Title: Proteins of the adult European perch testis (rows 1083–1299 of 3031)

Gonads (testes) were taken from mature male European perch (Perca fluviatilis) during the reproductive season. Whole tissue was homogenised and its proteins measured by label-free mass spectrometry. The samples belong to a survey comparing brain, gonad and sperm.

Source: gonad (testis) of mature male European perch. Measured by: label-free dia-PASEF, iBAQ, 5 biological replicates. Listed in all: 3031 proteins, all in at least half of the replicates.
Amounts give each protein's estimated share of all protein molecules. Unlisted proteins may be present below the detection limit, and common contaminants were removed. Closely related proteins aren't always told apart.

rank	id	protein_name	amount (ppm)
1083	EPR50_G00054610	Uncharacterized protein	34
1084	A0A484DPQ3	CARMIL C-terminal domain-containing protein	34
1085	A0A484D8A3	SAM domain-containing protein	34
1086	A0A484C8D6	methylmalonate-semialdehyde dehydrogenase (CoA acylating)	33
1087	A0A6A5EUY8	NADH dehydrogenase [ubiquinone] 1 beta subcomplex subunit 10	33
1088	PFLUV_G00159060	Gap junction protein	33
1089	PFLUV_G00084690	Virilizer N-terminal domain-containing protein	33
1090	EPR50_G00154810	Serine hydroxymethyltransferase, cytosolic	33
1091	PFLUV_G00090560	Hyaluronan and proteoglycan link protein 2	33
1092	EPR50_G00191950	Ig-like domain-containing protein	33
1093	A0A6A5FMI6	AAA+ ATPase domain-containing protein	33
1094	A0A6A5EVH9	Myocilin	33
1095	A0A484CKY3	WW domain-binding protein 11	33
1096	A0A6A5F275	BTB domain-containing protein	33
1097	A0A6A5E4Q2	Kinesin-like protein	33
1098	A0A6A5FHU2	Sodium/potassium-transporting ATPase subunit alpha	33
1099	PFLUV_G00025620	EF-hand domain-containing protein	33
1100	EPR50_G00239420	Diacylglycerol kinase	33
1101	A0A6A5EMW2	PUM-HD domain-containing protein	33
1102	A0A6A5EG37	Ig-like domain-containing protein	33
1103	A0A6A5E217	Golgin B1	33
1104	A0A6A5DWT4	AIG1-type G domain-containing protein	33
1105	A0A6A5DN70	Ubiquitin-like protease family profile domain-containing protein	33
1106	PFLUV_G00264250	BPTI/Kunitz inhibitor domain-containing protein	33
1107	A0A6A5FBR0	Transmembrane and coiled-coil domain family 3	33
1108	A0A484CRH0	Transporter associated with antigen processing, subunit type a	32
1109	A0A6A5EHD1	Tubulin alpha chain	32
1110	A0A6A5DM99	Alpha-crystallin A chain	32
1111	A0A6A5FBY3	Protein phosphatase 1H	32
1112	A0A484C164	Phosphatidylinositol 5-phosphate 4-kinase type-2 alpha	32
1113	A0A484C0K5	Phosphodiesterase	32
1114	A0A6A5EJ20	Beta-galactosidase	32
1115	EPR50_G00011660	Anaphylatoxin-like domain-containing protein	32
1116	A0A484CKU6	t-SNARE coiled-coil homology domain-containing protein	32
1117	A0A484C217	Ribonuclease P protein subunit p30	32
1118	EPR50_G00241580	2-oxoacid dehydrogenase acyltransferase catalytic domain-containing protein	32
1119	A0A484CCR6	DUF3719 domain-containing protein	32
1120	EPR50_G00244450	Uncharacterized protein	32
1121	A0A6A5E1U0	SAP30-binding protein	32
1122	A0A6A5ET12	Methyltransferase-like protein 17, mitochondrial	32
1123	A0A6A5EGG8	Thioredoxin domain-containing protein	32
1124	PFLUV_G00267980	Uncharacterized protein	31
1125	A0A6A5FBX1	Apolipoprotein M	31
1126	A0A6A5EYH2	dihydropyrimidine dehydrogenase (NADP(+))	31
1127	A0A6A5EF32	Prenylcysteine oxidase 1	31
1128	PFLUV_G00182310	Uncharacterized protein	31
1129	EPR50_G00063280	Polyhomeotic-like protein 1	31
1130	A0A6A5FDF0	HTH La-type RNA-binding domain-containing protein	31
1131	A0A6A5FNY6	AAA+ ATPase domain-containing protein	31
1132	A0A6A5DYH1	Zinc finger and BTB domain-containing protein 18.2	31
1133	A0A6A5EFI8	Endonuclease/exonuclease/phosphatase family domain-containing protein 1	31
1134	A0A6A5E3Q5	Uroporphyrinogen decarboxylase	31
1135	A0A484DLT7	Tc1-like transposase DDE domain-containing protein	31
1136	A0A6A5FR47	Polypeptide N-acetylgalactosaminyltransferase	31
1137	A0A6A5DQ42	Signal transducer and activator of transcription	31
1138	PFLUV_G00126850	Major facilitator superfamily (MFS) profile domain-containing protein	31
1139	PFLUV_G00031550	Kinesin-like protein	31
1140	A0A6A5EMV2	One cut domain family member	31
1141	A0A6A5ENA8	NADP-dependent oxidoreductase domain-containing protein	31
1142	A0A6A5EF56	Farnesyl pyrophosphate synthase	31
1143	A0A6A5EQ23	IF rod domain-containing protein	31
1144	PFLUV_G00248230	Radial spoke head component 1	31
1145	A0A484CN96	Mitochondrial elongation factor 1	31
1146	PFLUV_G00013150	Unc-93 homolog B1, TLR signaling regulator	31
1147	A0A6A5EJJ2	Enolase 4	31
1148	A0A6A5EP07	Endoplasmic reticulum transmembrane protein	31
1149	A0A6A5FS29	Low density lipoprotein receptor-related protein associated protein 1	31
1150	A0A6A5DXR1	Thioredoxin domain-containing protein	31
1151	A0A6A5F9J3	Protein prenyltransferase alpha subunit repeat containing 1	31
1152	A0A484CHF9	Copper homeostasis protein cutC homolog	31
1153	PFLUV_G00166520	SAP domain-containing protein	31
1154	A0A484CP80	BRCA1-A complex subunit RAP80	30
1155	A0A6A5EQB2	non-specific serine/threonine protein kinase	30
1156	PFLUV_G00021790	NAD(+) hydrolase SARM1	30
1157	A0A6A5EJ01	15-hydroxyprostaglandin dehydrogenase	30
1158	A0A484C9X0	Superoxide dismutase	30
1159	A0A484C8G9	Atypical kinase COQ8A, mitochondrial	30
1160	A0A6A5FCB8	Serine/threonine-protein kinase receptor	30
1161	A0A484DAZ0	Protein tweety homolog	30
1162	EPR50_G00131500	Biliverdin reductase A	30
1163	A0A484CMS0	ORAI calcium release-activated calcium modulator 2	30
1164	A0A6A5EWB9	Cilia- and flagella-associated protein 91	30
1165	A0A6A5EVQ5	Trichohyalin-plectin-homology domain-containing protein	30
1166	EPR50_G00190260	DUF4685 domain-containing protein	30
1167	A0A484DDI8	Outer dense fiber protein 2	30
1168	A0A484CDL2	Ras-GEF domain-containing protein	30
1169	A0A484C7Z4	Carboxylic ester hydrolase	30
1170	A0A6A5EL76	G-protein coupled receptors family 1 profile domain-containing protein	30
1171	A0A6A5EFM5	Doublecortin domain-containing protein	30
1172	A0A484CXE4	NF-kappa-B-activating protein C-terminal domain-containing protein	29
1173	EPR50_G00008730	Circadian associated repressor of transcription	29
1174	A0A484CJM7	Ras-GEF domain-containing protein	29
1175	A0A6A5EH06	PWWP domain-containing protein	29
1176	A0A6A5E2P1	Oxysterol-binding protein	29
1177	EPR50_G00244350	Uncharacterized protein	29
1178	A0A6A5FLZ2	Leucine-, glutamate- and lysine-rich protein 1	29
1179	A0A484DEA2	Uncharacterized protein	29
1180	PFLUV_G00124240	Macro domain-containing protein	29
1181	A0A6A5EGV4	Large ribosomal subunit protein uL15m	29
1182	A0A6A5F3C7	PUM-HD domain-containing protein	29
1183	PFLUV_G00013720	Platelet-derived growth factor (PDGF) family profile domain-containing protein	29
1184	A0A6A5DUB8	ATP synthase subunit alpha	29
1185	A0A484C599	C-type lectin domain family 4 member m	29
1186	A0A484CBI0	Collagen IV NC1 domain-containing protein	29
1187	A0A6A5DY94	FYVE-type domain-containing protein	29
1188	A0A484CLY7	Vacuolar protein sorting-associated protein 51 homolog	29
1189	A0A484CT44	Ig-like domain-containing protein	29
1190	EPR50_G00164730	IF rod domain-containing protein	29
1191	EPR50_G00243650	Peptidase M3A/M3B catalytic domain-containing protein	29
1192	A0A6A5DQR0	ubiquitinyl hydrolase 1	29
1193	PFLUV_G00083510	ribonuclease H	29
1194	PFLUV_G00131290	Major facilitator superfamily (MFS) profile domain-containing protein	28
1195	A0A484DPY2	Protein kinase domain-containing protein	28
1196	PFLUV_G00110790	Spermatogenesis-associated protein 6 N-terminal domain-containing protein	28
1197	PFLUV_G00007680	Cilia- and flagella-associated protein 52	28
1198	A0A6A5DU33	Uridine-cytidine kinase	28
1199	PFLUV_G00197230	UDENN domain-containing protein	28
1200	A0A6A5F3I5	Protein kinase domain-containing protein	28
1201	A0A6A5FAA9	Protein-glutamine gamma-glutamyltransferase 2	28
1202	A0A6A5FE55	Glutathione synthetase	28
1203	A0A6A5ELM7	Family with sequence similarity 117 member Aa	28
1204	A0A6A5E4Q0	MPN domain-containing protein	28
1205	A0A6A5E6W5	Thymidylate kinase-like domain-containing protein	28
1206	A0A6A5DQM2	Complex I intermediate-associated protein 30, mitochondrial	28
1207	A0A6A5FEH8	Myosin motor domain-containing protein	28
1208	A0A484DQV5	AP-1 complex subunit gamma	28
1209	A0A6A5E9F9	LEM domain-containing protein	28
1210	A0A6A5E4D0	H(+)-transporting two-sector ATPase	28
1211	PFLUV_G00172170	Mitogen-activated protein kinase	28
1212	A0A484DQC9	Peroxisomal membrane protein PEX16	28
1213	A0A6A5EXF5	Cyclin N-terminal domain-containing protein	28
1214	PFLUV_G00049050	Coiled-coil domain-containing protein 71	28
1215	A0A484DEY9	Voltage-dependent L-type calcium channel subunit alpha	28
1216	PFLUV_G00053440	Cyclin-T1	28
1217	PFLUV_G00264930	WH2 domain-containing protein	28
1218	A0A484CJ01	Ig-like domain-containing protein	28
1219	A0A484C8B3	Runt-related transcription factor	27
1220	PFLUV_G00033400	DEP domain-containing protein 7	27
1221	A0A6A5F6T0	BAT2 N-terminal domain-containing protein	27
1222	EPR50_G00142910	Coiled-coil domain-containing protein 90B, mitochondrial	27
1223	A0A6A5FC78	Cytochrome b-c1 complex subunit Rieske, mitochondrial	27
1224	A0A484CYS2	Uncharacterized protein	27
1225	PFLUV_G00030630	RING-type E3 ubiquitin transferase	27
1226	A0A6A5FDE6	non-specific protein-tyrosine kinase	27
1227	A0A6A5FEX2	Uncharacterized protein	27
1228	A0A6A5EJB3	SH3 domain-containing protein	27
1229	A0A484CII2	RNA helicase	27
1230	EPR50_G00124730	Sodium/potassium-transporting ATPase subunit beta	27
1231	A0A6A5EYP0	6-phosphogluconolactonase	27
1232	PFLUV_G00072980	Synaptosomal-associated protein 29	27
1233	A0A6A5FHS8	RuvB-like helicase	27
1234	A0A6A5E7B6	Pyruvate dehydrogenase E1 component subunit alpha	27
1235	PFLUV_G00184500	IF rod domain-containing protein	27
1236	PFLUV_G00265460	MORN repeat-containing protein 2	27
1237	EPR50_G00070000	Uncharacterized protein	27
1238	A0A6A5EBD7	Forkhead box protein N3	27
1239	A0A484CEP7	CHORD domain-containing protein	27
1240	A0A6A5EDV0	Ferrochelatase	27
1241	A0A484C130	Importin N-terminal domain-containing protein	27
1242	PFLUV_G00084440	UDENN domain-containing protein	27
1243	A0A6A5EQ04	Major intrinsically disordered Notch2-binding receptor 1-like C-terminal domain-containing protein	27
1244	EPR50_G00091860	Cadherin domain-containing protein	27
1245	A0A6A5FNF7	Calponin-homology (CH) domain-containing protein	27
1246	A0A484CXP5	SLAIN motif-containing protein-like	27
1247	A0A6A5EJM8	AIG1-type G domain-containing protein	27
1248	A0A6A5EG52	Glutathione S-transferase rho	27
1249	A0A6A5F3P2	Tctex1 domain-containing protein 1	27
1250	PFLUV_G00050060	peptidyl-tRNA hydrolase	27
1251	A0A6A5FAY6	Solute carrier family 23 member 2	27
1252	PFLUV_G00090850	C-type lectin domain-containing protein	27
1253	A0A484C2M5	NADPH oxidase organizer 1b	27
1254	A0A6A5FFC1	Protein kinase domain-containing protein	27
1255	A0A6A5F3K7	Neutral alpha-glucosidase AB	27
1256	A0A6A5EQ43	Mothers against decapentaplegic homolog	27
1257	A0A6A5EXD5	RING-type E3 ubiquitin transferase	27
1258	PFLUV_G00193950	PH domain-containing protein	27
1259	PFLUV_G00069290	Hyaluronan and proteoglycan link protein 1	27
1260	A0A484D2V8	Cadherin domain-containing protein	27
1261	A0A484DLV2	Arf-GAP with coiled-coil, ANK repeat and PH domain-containing protein	27
1262	A0A6A5F1W5	Cysteine protease	27
1263	A0A6A5FHP5	Family with sequence similarity 114 member A1	27
1264	PFLUV_G00074600	Uncharacterized protein	27
1265	A0A6A5EFV6	WW domain-containing protein	26
1266	A0A6A5DN13	26S proteasome regulatory subunit 7	26
1267	EPR50_G00134850	PR domain zinc finger protein 15	26
1268	PFLUV_G00068890	Condensin complex subunit 1 C-terminal domain-containing protein	26
1269	PFLUV_G00220410	DEP domain-containing protein	26
1270	A0A6A5F046	DEP domain-containing protein	26
1271	A0A6A5ECV3	Pre-mRNA-splicing regulator WTAP	26
1272	A0A6A5EM38	Pro-thyrotropin-releasing hormone	26
1273	A0A6A5FQ47	G-protein coupled receptors family 2 profile 2 domain-containing protein	26
1274	A0A6A5EYY3	Small monomeric GTPase	26
1275	A0A6A5EMU7	glutathione transferase	26
1276	A0A484CXZ9	Stress-70 protein, mitochondrial	26
1277	A0A484CZ20	Leucine-rich repeat-containing protein 40	26
1278	A0A484CUE7	PAX-interacting protein 1	26
1279	PFLUV_G00164690	Glycosyl hydrolase family 13 catalytic domain-containing protein	26
1280	A0A6A5EEP6	Ras-related protein Rab-8A	26
1281	EPR50_G00155090	Fibronectin type-III domain-containing protein	26
1282	A0A6A5EG20	3-hydroxy-3-methylglutaryl coenzyme A reductase	26
1283	A0A484CE33	Myristoylated alanine-rich C-kinase substrate	26
1284	PFLUV_G00010410	tRNA-binding domain-containing protein	26
1285	A0A484CPN8	C2 NT-type domain-containing protein	26
1286	PFLUV_G00240950	Collagen, type I, alpha 1b	26
1287	PFLUV_G00091980	Rho guanine nucleotide exchange factor 2	26
1288	A0A6A5F8R1	Ubiquitin carboxyl-terminal hydrolase	26
1289	A0A6A5F7B6	Gamma-soluble NSF attachment protein	26
1290	A0A6A5DU48	FH2 domain-containing protein	26
1291	A0A6A5F768	Ubiquitin fusion degradation protein 1 homolog	26
1292	A0A6A5FNQ3	DNA polymerase epsilon subunit 3	26
1293	A0A6A5F0I0	Non-structural maintenance of chromosomes element 1 homolog	26
1294	A0A6A5EZ45	Ig-like domain-containing protein	26
1295	A0A6A5F7U3	GYF domain-containing protein	26
1296	A0A6A5E9P8	Armadillo repeat-containing domain-containing protein	26
1297	A0A6A5E0Z2	GATA-type domain-containing protein	26
1298	A0A6A5FS12	Uncharacterized protein	26
1299	PFLUV_G00022540	hypoxia-inducible factor-proline dioxygenase	26